**GPX3 Glutathione peroxidase, Canis lupus**

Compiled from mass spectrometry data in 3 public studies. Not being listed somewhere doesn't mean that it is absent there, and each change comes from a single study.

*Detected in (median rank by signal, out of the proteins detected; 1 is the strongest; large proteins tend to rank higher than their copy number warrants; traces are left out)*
  cerebrospinal fluid; #76 of 1000 (1 study)
  mammary tumor; #1000 of 2000 (1 study)

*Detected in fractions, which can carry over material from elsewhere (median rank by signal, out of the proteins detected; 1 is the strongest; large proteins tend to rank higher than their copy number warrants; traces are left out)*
  blood serum, depleted of abundant proteins; #36 of 370 (1 study)
  cerebrospinal fluid, depleted of abundant proteins; #83 of 1100 (1 study)
  cerebrospinal fluid, SEC fraction 5; #94 of 1200 (1 study)
  cerebrospinal fluid, SEC fraction 4; #130 of 1100 (1 study)
  cerebrospinal fluid, extracellular vesicles; #180 of 1300 (1 study)

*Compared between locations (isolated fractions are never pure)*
  pooled cerebrospinal fluid from dogs | SEC fraction 3 (EV-enriched) vs intact CSF | 3.9x lower (n=3)
  pooled cerebrospinal fluid from dogs | SEC fraction 3 vs SEC fraction 5 | 2.4x lower (n=3)